## Otx2 – Homeobox protein OTX2, Mus musculus

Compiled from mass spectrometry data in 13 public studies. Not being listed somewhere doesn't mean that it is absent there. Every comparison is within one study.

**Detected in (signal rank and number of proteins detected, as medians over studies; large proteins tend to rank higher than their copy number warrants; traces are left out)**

• rod photoreceptors: rank 720 of 1100 (1 study)
• retinal progenitor cells: rank 1900 of 4700 (1 study)
• neural retina: rank 2300 of 6200 (2 studies, 1200 to 3500)
• retina: rank 2500 of 6100 (5 studies, 1700 to 4400)
• brain endothelial cells: rank 4200 of 7200 (1 study)

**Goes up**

• mouse embryonic stem cells (E14TG2a) differentiated towards epiblast-like cells | 24 h of epiblast-like cell induction vs untreated | quantified only in 24 h (n=4)
• mouse embryonic stem cells (E14TG2a) differentiated towards epiblast-like cells | 48 h of epiblast-like cell induction vs untreated | quantified only in 48 h (n=4)
• mouse embryonic stem cells (E14TG2a) differentiated towards epiblast-like cells | 72 h of epiblast-like cell induction vs untreated | quantified only in 72 h (n=4)
• epiblast-like cells differentiated for 48 h from mouse J1 embryonic stem cells vs naive mouse J1 embryonic stem cells cultured in 2i/LIF | epiblast-like cells (48 h differentiation) vs naive embryonic stem cells, both wild type | 12-fold (n=3)

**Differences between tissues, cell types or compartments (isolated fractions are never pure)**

• Mus musculus | outer nuclear layer vs photoreceptor segments, in control mice | 7.1-fold higher (n=6)